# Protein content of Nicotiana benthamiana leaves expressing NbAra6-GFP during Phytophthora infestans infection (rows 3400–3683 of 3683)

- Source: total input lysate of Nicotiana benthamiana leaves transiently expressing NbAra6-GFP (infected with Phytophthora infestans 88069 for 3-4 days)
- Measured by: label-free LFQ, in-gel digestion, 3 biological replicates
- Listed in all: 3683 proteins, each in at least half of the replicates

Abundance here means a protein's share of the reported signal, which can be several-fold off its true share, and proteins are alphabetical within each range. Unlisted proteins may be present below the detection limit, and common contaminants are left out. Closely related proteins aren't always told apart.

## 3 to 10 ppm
Gene or accession,Protein
NbD001180.1,abscisic acid receptor PYR1-like (XP_019258442.1)
NbD001597.1,wall-associated receptor kinase 2-like (XP_009588825.1)
NbD003818.1,eukaryotic translation initiation factor 4A (ALJ94093.1)
NbD004497.1,peptidyl-prolyl cis-trans isomerase CYP18-1 isoform X2 (XP_019228361.1)
NbD005053.1,"citrate synthase, mitochondrial (XP_009793713.1)"
NbD005908.1,ER membrane protein complex subunit 1-like (XP_019241525.1)
NbD006009.1,heat shock 70 kDa protein 17 (XP_009757679.1)
NbD006178.1,probable tRNA N6-adenosine threonylcarbamoyltransferase (XP_019261658.1)
NbD006351.1,uncharacterized protein LOC109226716 (XP_019247104.1)
NbD006919.1,"alpha-1,4-glucan-protein synthase"
NbD007078.1,uncharacterized protein LOC104114123 isoform X2 (XP_018632476.1)
NbD007233.1,"alanine aminotransferase 2, mitochondrial-like (XP_009783410.1)"
NbD008776.1,"protein MITOFERRINLIKE 1, chloroplastic-like (XP_016441497.1)"
NbD010263.1,polyadenylate-binding protein RBP45 (XP_019231258.1)
NbD010702.1,uncharacterized protein LOC109211940 (XP_019231086.1)
NbD011930.1,beta-galactosidase 17 isoform X1 (XP_019228566.1)
NbD012104.1,"probable 6-phosphogluconolactonase 4, chloroplastic (XP_019232298.1)"
NbD012195.1,uncharacterized protein LOC107790875 (XP_016468330.1)
NbD013072.1,5-epi-aristolochene synthase-like (XP_016503461.1)
NbD013443.1,transcription factor PRE5-like (XP_019258538.1)
NbD013867.1,apolipoprotein A-I-like (XP_019227464.1)
NbD014292.1,"short-chain dehydrogenase TIC 32, chloroplastic-like (XP_016471809.1)"
NbD015086.1,transmembrane 9 superfamily member 1-like (XP_019250058.1)
NbD015558.1,nucleosome assembly protein 1 (XP_019238897.1)
NbD016658.1,phosphoinositide phosphatase SAC6-like (XP_019231023.1)
NbD017483.1,60S ribosomal protein L10 (XP_019250516.1)
NbD018417.1,probable esterase KAI2 (XP_019267036.1)
NbD019307.1,thioredoxin domain-containing protein 9 homolog (XP_016498108.1)
NbD020265.1,"linoleate 13S-lipoxygenase 3-1, chloroplastic (XP_019255389.1)"
NbD020341.1,peptidyl-prolyl cis-trans isomerase FKBP62-like (XP_019231273.1)
NbD020677.1,plant intracellular Ras-group-related LRR protein 4-like isoform X1 (XP_019229176.1)
NbD021331.1,"protein CHAPERONE-LIKE PROTEIN OF POR1, chloroplastic-like (XP_016459474.1)"
NbD021387.1,major latex allergen Hev b 5-like (XP_016453328.1)
NbD022798.1,RNA-binding KH domain-containing protein PEPPER-like (XP_016450150.1)
NbD023060.1,protein disulfide-isomerase-like (XP_009786036.1)
NbD023173.1,"glycerol-3-phosphate dehydrogenase SDP6, mitochondrial-like (XP_016486623.1)"
NbD023194.1,"serine/threonine-protein kinase STN7, chloroplastic isoform X1 (XP_009598196.1)"
NbD023849.1,autophagy-related protein 8f-like (XP_016452047.1)
NbD023960.1,
NbD024152.1,RNA-binding protein 8A-like (XP_019234563.1)
NbD025354.1,glutamate dehydrogenase A (XP_019246064.1)
NbD025587.1,uncharacterized protein LOC107809705 isoform X2 (XP_016489859.1)
NbD026228.1,"acyl-coenzyme A oxidase 2, peroxisomal-like (XP_016445936.1)"
NbD026472.1,"protein MULTIPLE CHLOROPLAST DIVISION SITE 1-like, partial (XP_016510372.1)"
NbD026839.1,protein TSS-like (XP_016466546.1)
NbD027514.1,uncharacterized protein LOC107826751 (XP_016509267.1)
NbD027854.1,receptor-like protein kinase FERONIA (XP_009791682.1)
NbD028851.1,"1-(5-phosphoribosyl)-5-[(5-phosphoribosylamino)methylideneamino] imidazole-4-carboxamide isomerase, chloroplastic-like (XP_016503172.1)"
NbD029368.1,"lon protease homolog 1, mitochondrial-like (XP_009779505.1)"
NbD031013.1,DNA-binding protein DDB_G0278111-like isoform X1 (XP_016512066.1)
NbD031566.1,"rhodanese-like domain-containing protein 4, chloroplastic (XP_009789972.1)"
NbD031727.1,UPF0047 protein YjbQ-like (XP_016438921.1)
NbD031729.1,pyrophosphate--fructose 6-phosphate 1-phosphotransferase subunit alpha-like (XP_016500780.1)
NbD033084.1,alcohol dehydrogenase-like 7 (XP_016512700.1)
NbD033327.1,"indole-3-glycerol phosphate synthase, chloroplastic-like (XP_009795959.1)"
NbD035187.1,pyridine nucleotide-disulfide oxidoreductase domain-containing protein 2 (XP_019226492.1)
NbD035454.1,"probable enoyl-CoA hydratase 2, mitochondrial (XP_016497341.1)"
NbD035621.1,"ubiquinol oxidase 2, mitochondrial (XP_009804831.1)"
NbD035737.1,uncharacterized protein LOC107766858 (XP_016441232.1)
NbD036075.1,"calcium-transporting ATPase 4, endoplasmic reticulum-type-like (XP_019224158.1)"
NbD036436.1,MICOS complex subunit MIC60 (XP_019262718.1)
NbD036612.1,"acyl-coenzyme A oxidase 4, peroxisomal-like (XP_016445619.1)"
NbD036771.1,uncharacterized protein LOC107781405 (XP_016457589.1)
NbD038780.1,activator of 90 kDa heat shock protein ATPase homolog (XP_019226344.1)
NbD038801.1,"ribulose bisphosphate carboxylase/oxygenase activase, chloroplastic-like (XP_016445586.1)"
NbD039964.1,uncharacterized protein LOC104087865 (XP_009590732.2)
NbD040381.1,cold-regulated 413 plasma membrane protein 1-like (XP_016455394.1)
NbD041485.1,proline-rich receptor-like protein kinase PERK1 (XP_016473048.1)
NbD041660.1,CDPK-related kinase 4-like isoform X1 (XP_019237156.1)
NbD043370.1,calcium-binding protein CAST-like (XP_016502416.1)
NbD044387.1,delta-1-pyrroline-5-carboxylate synthase isoform X1 (XP_016452142.1)
NbD044573.1,UDP-glucose 6-dehydrogenase 3-like (XP_016446095.1)
NbD045883.1,mannose-1-phosphate guanylyltransferase 1-like (XP_016444762.1)
NbD046408.1,methyl-CpG-binding domain-containing protein 10-like (XP_009794601.1)
NbD047360.1,uncharacterized protein LOC104230067 (XP_009781105.1)
NbD047629.1,"protein kinase 2B, chloroplastic-like (XP_016498277.1)"
NbD047926.1,"thioredoxin-like protein HCF164, chloroplastic (XP_016503898.1)"
NbD048109.1,probable 26S proteasome non-ATPase regulatory subunit 3 (XP_016441825.1)
NbD048403.1,"15-cis-zeta-carotene isomerase, chloroplastic (XP_009791699.1)"
NbD051172.1,desumoylating isopeptidase 1-like (XP_016503996.1)
NbD051349.1,quinone oxidoreductase-like protein 2 homolog (XP_016512368.1)
NbD052233.1,"succinate-semialdehyde dehydrogenase, mitochondrial-like isoform X2 (XP_016470574.1)"
NbE03053510.1,"Partial, probable UDP-arabinose 4-epimerase 2 (XP_019226893.1)"
NbE03053685.1,probable inactive receptor kinase RLK902 (XP_009797253.1)
NbE03054089.1,(S)-coclaurine N-methyltransferase-like (XP_019256968.1)
NbE03054909.1,"5-epiaristolochene 1,3-dihydroxylase-like (XP_009801864.1)"
NbE03057472.1,"3-isopropylmalate dehydrogenase 2, chloroplastic-like (XP_016433562.1)"
NbE03058602.1,FRIGIDA-like protein 3 (XP_019236488.1)
NbE03059027.1,class E vacuolar protein-sorting machinery protein HSE1-like isoform X1 (XP_009631521.1)
NbE05063035.1,"protein TIC 22, chloroplastic-like (XP_016478494.1)"
NbE05064994.1,probable ubiquitin conjugation factor E4 (XP_019262394.1)
NbE05068224.1,2-alkenal reductase (NADP( )-dependent) (XP_009782873.1)
NbE05068640.1,probable transcriptional regulatory protein At2g25830 isoform X1 (XP_009779164.1)
NbE44070431.1,protein transport protein Sec24-like At3g07100 (XP_019229016.1)
NbE44071076.1,protein TPLATE (XP_009757904.1)
NbE44072252.1,SUMO-activating enzyme subunit 1B-1-like (XP_016452215.1)
NbE44073125.1,"cell division protein FtsZ homolog 1, chloroplastic-like (XP_009765135.1)"
NbE44074462.1,probable glutathione S-transferase (XP_016497542.1)

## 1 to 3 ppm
Gene or accession,Protein name
NbD000314.1,"hexokinase-2, chloroplastic-like (XP_016497279.1)"
NbD000685.1,vacuolar protein sorting-associated protein 35A-like (XP_019256057.1)
NbD000964.1,cytochrome P450 98A2-like (XP_019261854.1)
NbD001273.1,uncharacterized protein LOC104212208 isoform X2 (XP_009759727.1)
NbD001547.1,vacuolar protein sorting-associated protein 55 homolog (XP_019259650.1)
NbD002107.1,uncharacterized protein LOC107793526 isoform X1 (XP_016471386.1)
NbD002321.1,"outer envelope pore protein 24B, chloroplastic-like (XP_016475957.1)"
NbD002707.1,anthocyanidin 3-O-glucosyltransferase 2-like (XP_016441426.1)
NbD002817.1,beta-xylosidase/alpha-L-arabinofuranosidase 2-like (XP_016438839.1)
NbD003268.1,lactoylglutathione lyase-like (XP_016467833.1)
NbD003707.1,"probable phosphoribosylformylglycinamidine synthase, chloroplastic/mitochondrial (XP_016439977.1)"
NbD003975.1,GDSL esterase/lipase At5g03980-like (XP_016454575.1)
NbD004179.1,isocitrate dehydrogenase
NbD004347.1,probable xyloglucan endotransglucosylase/hydrolase protein 32 (XP_019250738.1)
NbD005696.1,lanC-like protein GCL2 (XP_019248251.1)
NbD005935.1,ras-related protein RABE1a-like (XP_016511591.1)
NbD006784.1,uncharacterized protein LOC109225373 (XP_019245555.1)
NbD007187.1,stearoyl-acyl carrier protein desaturase C (AIC36758.1)
NbD007317.1,"elongation factor G-2, mitochondrial (XP_009592646.2)"
NbD007541.1,uncharacterized protein LOC109233205 (XP_019254533.1)
NbD008535.1,dolichyl-diphosphooligosaccharide--protein glycosyltransferase 48 kDa subunit-like (XP_019243460.1)
NbD008712.1,ATPase family AAA domain-containing protein 3-like (XP_016453290.1)
NbD008759.1,PTI1-like tyrosine-protein kinase 3 isoform X1 (XP_009768835.1)
NbD008908.1,"yrdC domain-containing protein, mitochondrial isoform X2 (XP_009798166.1)"
NbD008923.1,"rho-N domain-containing protein 1, chloroplastic (XP_019245413.1)"
NbD008967.1,heterogeneous nuclear ribonucleoprotein 1-like (XP_009764592.1)
NbD009361.1,phototropin-1-like (XP_016436377.1)
NbD009524.1,"Partial, homoserine kinase-like (XP_016466911.1)"
NbD009788.1,4-alpha-glucanotransferase DPE2 (XP_019250686.1)
NbD010022.1,"pentatricopeptide repeat-containing protein At3g06430, chloroplastic (XP_019257461.1)"
NbD011473.1,probable linoleate 9S-lipoxygenase 5 (XP_009625816.2)
NbD011652.1,26S proteasome non-ATPase regulatory subunit 2 homolog A-like (XP_019251869.1)
NbD011753.1,calumenin-like (XP_016437873.1)
NbD012046.1,ammonium transporter 1 member 3 (XP_019266693.1)
NbD012356.1,CASP-like protein 4D2 (XP_016478040.1)
NbD012521.1,uncharacterized protein At4g14100-like (XP_009596905.1)
NbD012646.1,"Partial, probable polygalacturonase (XP_009624502.1)"
NbD012720.1,epoxide hydrolase (ACE82566.1)
NbD012775.1,"probable alpha,alpha-trehalose-phosphate synthase"
NbD012793.1,protein-lysine N-methyltransferase Mettl10 (XP_019255693.1)
NbD013355.1,uncharacterized protein LOC107789971 (XP_016467339.1)
NbD015145.1,7-deoxyloganetin glucosyltransferase-like (XP_016489481.1)
NbD015166.1,"peptide methionine sulfoxide reductase B1, chloroplastic-like (XP_016475128.1)"
NbD015259.1,caffeoylshikimate esterase-like (XP_016456598.1)
NbD015430.2,"glucan endo-1,3-beta-glucosidase-like isoform X1 (XP_018624218.1)"
NbD016142.1,"aspartokinase 2, chloroplastic-like isoform X1 (XP_016501736.1)"
NbD016650.1,sorcin-like isoform X1 (XP_009623522.1)
NbD016747.1,DNA-damage-repair/toleration protein DRT100-like (XP_016492620.1)
NbD016854.1,4-coumarate--CoA ligase-like 7 (XP_016475356.1)
NbD016951.1,dynamin-related protein 1E-like (XP_019224350.1)
NbD018180.1,autophagy-related protein 3-like (XP_016456265.1)
NbD019026.1,"rho-N domain-containing protein 1, chloroplastic-like (XP_016514501.1)"
NbD019563.1,putative clathrin assembly protein At2g01600 (XP_019260584.1)
NbD021724.1,"asparagine--tRNA ligase, cytoplasmic 1-like (XP_019243182.1)"
NbD021829.1,uncharacterized protein At2g17340-like isoform X1 (XP_019261406.1)
NbD021963.1,putative phospholipid-transporting ATPase 9 (XP_019229770.1)
NbD022526.1,uncharacterized protein LOC107803789 (XP_016483050.1)
NbD024287.1,uncharacterized protein LOC104215685 (XP_009763845.1)
NbD024694.1,cysteine proteinase 3-like (XP_016450644.1)
NbD025064.1,"glucose-6-phosphate 1-dehydrogenase, cytoplasmic isoform (XP_016514799.1)"
NbD025159.1,dehydrin HIRD11-like (XP_016434849.1)
NbD025395.1,"outer envelope pore protein 24, chloroplastic-like (XP_019230684.1)"
NbD025665.1,zinc finger BED domain-containing protein DAYSLEEPER-like (XP_019266610.1)
NbD026090.1,histone H1-like isoform X3 (XP_016462346.1)
NbD026611.1,LRR receptor-like serine/threonine-protein kinase GSO1 (XP_016499809.1)
NbD026995.1,"acetyl-coenzyme A synthetase, chloroplastic/glyoxysomal-like (XP_019265381.1)"
NbD027373.1,GDSL esterase/lipase CPRD49-like (XP_016456263.1)
NbD027678.1,"rRNA methyltransferase 1, mitochondrial (XP_019224051.1)"
NbD027751.1,maf-like protein DDB_G0281937 isoform X3 (XP_009760257.1)
NbD028328.1,uncharacterized protein LOC109210634 isoform X1 (XP_019229629.1)
NbD029197.1,importin subunit alpha-2-like (XP_019229680.1)
NbD030168.1,histidine-containing phosphotransfer protein 1-like (XP_019245599.1)
NbD030631.1,DUF21 domain-containing protein At4g14240-like (XP_019253486.1)
NbD032424.1,uncharacterized protein LOC109207925 (XP_019226469.1)
NbD032600.1,GDT1-like protein 4 (XP_016488229.1)
NbD033010.1,heterogeneous nuclear ribonucleoprotein Q-like isoform X1 (XP_016499365.1)
NbD033992.1,"protein DCL, chloroplastic (XP_009791824.1)"
NbD034378.1,uncharacterized protein LOC108947531 (XP_018631163.1)
NbD034859.1,ubiquitin-60S ribosomal protein L40 (XP_019239433.1)
NbD035193.1,"1,2-dihydroxy-3-keto-5-methylthiopentene dioxygenase 1 (XP_016497056.1)"
NbD035320.1,glyoxylate/hydroxypyruvate reductase HPR3-like (XP_016515723.1)
NbD035817.1,long chain acyl-CoA synthetase 2 (XP_019262646.1)
NbD036166.1,patatin-like protein 3 (XP_009781952.1)
NbD036207.1,auxin-induced protein PCNT115 (XP_019247067.1)
NbD036409.1,lysM domain-containing GPI-anchored protein 2 (XP_019252682.1)
NbD036530.1,HMG-Y-related protein A-like (XP_016459948.1)
NbD036878.1,"probable inactive ATP-dependent zinc metalloprotease FTSHI 1, chloroplastic (XP_019235303.1)"
NbD036915.1,"peptidyl-prolyl cis-trans isomerase CYP28, chloroplastic (XP_019256023.1)"
NbD037085.1,serine/threonine-protein kinase STY17-like (XP_019254942.1)
NbD037451.1,chaperone protein dnaJ 10-like isoform X1 (XP_019267496.1)
NbD037512.1,coatomer subunit gamma-like (XP_019250109.1)
NbD037726.1,RAN GTPase-activating protein 2 (ABQ51813.1)
NbD037949.1,40S ribosomal protein S5 (XP_019243300.1)
NbD038132.1,subtilisin-like protease SBT1.2 (XP_009608768.1)
NbD038535.1,uncharacterized protein LOC104216385 (XP_009764715.1)
NbD038809.1,DNA ligase 1 (XP_019249864.1)
NbD038853.1,"pentatricopeptide repeat-containing protein MRL1, chloroplastic-like isoform X1 (XP_016482262.1)"
NbD039407.1,"2-methylacyl-CoA dehydrogenase, mitochondrial (XP_009773868.1)"
NbD039733.1,uncharacterized protein LOC107764097 isoform X1 (XP_016438109.1)
NbD040666.1,lecithin-cholesterol acyltransferase-like 1 (XP_016499848.1)
NbD040966.1,protein argonaute 4 (XP_009591976.1)
NbD041766.1,probable serine protease EDA2 isoform X2 (XP_019227905.1)
NbD042083.1,oxalate--CoA ligase-like (XP_016459768.1)
NbD042319.1,uncharacterized protein LOC109223891 (XP_019243910.1)
NbD043043.1,mitochondrial amidoxime reducing component 2-like (XP_009770696.1)
NbD043068.1,CBS domain-containing protein CBSCBSPB3 isoform X1 (XP_019253262.1)
NbD043726.1,alpha-galactosidase 3-like (XP_016455884.1)
NbD043970.1,"acetate/butyrate--CoA ligase AAE7, peroxisomal-like (XP_009791285.1)"
NbD044289.1,choline/ethanolaminephosphotransferase 1 (XP_019232078.1)
NbD044364.1,HMG1/2-like protein (XP_019233698.1)
NbD044402.1,uncharacterized protein LOC109241252 (XP_019263521.1)
NbD044481.1,proline iminopeptidase-like isoform X1 (XP_016487155.1)
NbD045307.1,developmentally-regulated G-protein 3 (XP_019233594.1)
NbD045903.1,uncharacterized protein LOC109244486 isoform X1 (XP_019267128.1)
NbD045965.1,uncharacterized protein LOC109226983 (XP_019247501.1)
NbD046015.1,exocyst complex component SEC3A (XP_016492734.1)
NbD046645.1,eukaryotic translation initiation factor 3 subunit M-like (XP_019234754.1)
NbD046957.1,uncharacterized protein At5g49945-like (XP_009785199.1)
NbD047030.1,probable protein phosphatase 2C 39 (XP_016515186.1)
NbD047034.1,"protein TRIGALACTOSYLDIACYLGLYCEROL 2, chloroplastic (XP_019247000.1)"
NbD047253.1,deoxyuridine 5-triphosphate nucleotidohydrolase-like (XP_016507124.1)
NbD047899.1,"3-hydroxyisobutyryl-CoA hydrolase-like protein 3, mitochondrial (XP_016489537.1)"
NbD047982.1,ubiquitin carboxyl-terminal hydrolase 12-like (XP_019236987.1)
NbD048681.1,protein NUCLEAR FUSION DEFECTIVE 2-like (XP_016448056.1)
NbD048975.1,peroxisomal fatty acid beta-oxidation multifunctional protein AIM1-like (XP_016463353.1)
NbD049435.1,"Partial, uncharacterized protein C6C3.02c-like (XP_016513614.1)"
NbD049995.1,"15-cis-phytoene desaturase, chloroplastic/chromoplastic (XP_018629946.1)"
NbD050073.1,probable ADP-ribosylation factor GTPase-activating protein AGD8 (XP_016462440.1)
NbD050357.1,patatin-like protein 2 (XP_016508557.1)
NbD051170.1,uncharacterized TPR repeat-containing protein At1g05150-like (XP_016466868.1)
NbD051487.1,putative MO25-like protein At5g47540 (XP_009628562.1)
NbD052489.1,"ABC transporter B family member 26, chloroplastic (XP_009775302.1)"
NbD053006.1,DEAD-box ATP-dependent RNA helicase 20 (XP_009625322.1)
NbD053050.1,"Partial, peroxisomal acyl-coenzyme A oxidase 1-like (XP_016492544.1)"
NbE03053549.1,uncharacterized protein LOC107823804 (XP_016506000.1)
NbE03053574.1,mRNA-decapping enzyme subunit 2 (XP_019263133.1)
NbE03053748.1,guanosine nucleotide diphosphate dissociation inhibitor 2 (XP_019229032.1)
NbE03054168.1,probable methyltransferase PMT21 (XP_016483027.1)
NbE03054370.1,beta-glucosidase 18-like isoform X2 (XP_016493786.1)
NbE03054774.1,ALG-2 interacting protein X-like isoform X1 (XP_016509250.1)
NbE03055340.1,"acetolactate synthase small subunit 1, chloroplastic-like (XP_019247229.1)"
NbE03055815.1,eukaryotic translation initiation factor 2 subunit alpha-like (XP_016497175.1)
NbE03056305.1,"Partial, glutelin type-B 2-like (XP_016462855.1)"
NbE03056374.1,serine/threonine-protein phosphatase 6 regulatory subunit 3-like isoform X3 (XP_009795038.1)
NbE03056466.1,"cystathionine gamma-synthase 1, chloroplastic-like (XP_019230649.1)"
NbE03056590.1,GDSL esterase/lipase CPRD49-like (XP_019250343.1)
NbE03057094.1,"lipoamide acyltransferase component of branched-chain alpha-keto acid dehydrogenase complex, mitochondrial isoform X1 (XP_009622172.1)"
NbE03057504.1,"probable alpha,alpha-trehalose-phosphate synthase"
NbE03057579.1,AT-rich interactive domain-containing protein 4B-like (XP_019235832.1)
NbE03058185.1,uncharacterized protein DDB_G0275933 (XP_019238465.1)
NbE03058949.1,rhomboid-like protein 19 (XP_016468482.1)
NbE03058950.1,protein PLASTID TRANSCRIPTIONALLY ACTIVE 12-like (XP_016454236.1)
NbE03059126.1,nascent polypeptide-associated complex subunit alpha-like protein 2 (XP_019227180.1)
NbE03059309.1,uncharacterized protein LOC107798940 (XP_016477454.1)
NbE03061280.1,RPM1-interacting protein 4 (APY20266.1)
NbE05062933.1,acetyl-CoA carboxylase 1-like isoform X1 (XP_009799608.1)
NbE05063989.1,coatomer subunit beta-1 (XP_009794071.1)
NbE05064297.1,dnaJ protein ERDJ3B-like (XP_016470635.1)
NbE05064583.1,probable histone H2B.1 (XP_019247623.1)
NbE05064993.1,"chorismate mutase 1, chloroplastic-like (XP_016479687.1)"
NbE05065080.1,nicotinate phosphoribosyltransferase-like isoform X2 (XP_009760673.1)
NbE05065182.1,glyoxysomal fatty acid beta-oxidation multifunctional protein MFP-a (XP_019263551.1)
NbE05065255.1,U2 small nuclear ribonucleoprotein B (XP_019247161.1)
NbE05065794.1,myosin-17-like (XP_016439929.1)
NbE05065827.1,"uncharacterized protein At4g13200, chloroplastic-like (XP_016512292.1)"
NbE05067263.1,probable eukaryotic translation initiation factor 5-1 (XP_016500002.1)
NbE05067284.1,"valine--tRNA ligase, mitochondrial 1-like isoform X1 (XP_019260415.1)"
NbE05067479.1,"DNA gyrase subunit A, chloroplastic/mitochondrial (XP_019244136.1)"
NbE05068203.1,uncharacterized protein LOC107810895 isoform X2 (XP_016491216.1)
NbE05068470.1,uncharacterized protein LOC107761402 isoform X1 (XP_016435113.1)
NbE05068670.1,probable nucleolar protein 5-2 (XP_016494209.1)
NbE44069601.1,serine/threonine-protein kinase SMG1-like (XP_019252866.1)
NbE44071133.1,"probable acyl-activating enzyme 17, peroxisomal (XP_019265962.1)"
NbE44071960.1,secoisolariciresinol dehydrogenase-like (XP_019245258.1)
NbE44073485.1,malonate--CoA ligase-like (XP_009786717.1)
NbE44073596.1,paladin (XP_019232041.1)
NbE44073890.1,"ALBINO3-like protein 1, chloroplastic isoform X1 (XP_019260198.1)"
NbE44074110.1,probable serine/threonine-protein kinase DDB_G0291350 (XP_016477466.1)
NbE44074440.1,FAM10 family protein At4g22670-like (XP_016460760.1)

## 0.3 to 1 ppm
Id,Name
NbD025668.1,uncharacterized protein LOC104235495 (XP_009787585.1)
NbD032636.1,uncharacterized protein LOC107818158 (XP_016499584.1)
NbE03054656.1,"serine--tRNA ligase, chloroplastic/mitochondrial isoform X1 (XP_009623908.1)"
NbE03055196.1,luminal-binding protein 5-like isoform X1 (XP_016512850.1)
NbE05066169.1,proteasome-associated protein ECM29 homolog (XP_019233354.1)
NbE05067390.1,nicalin-1-like isoform X1 (XP_016503780.1)

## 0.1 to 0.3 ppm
Gene or accession,Description
NbD042567.1,"Partial, protein-tyrosine-phosphatase IBR5-like (XP_016470256.1)"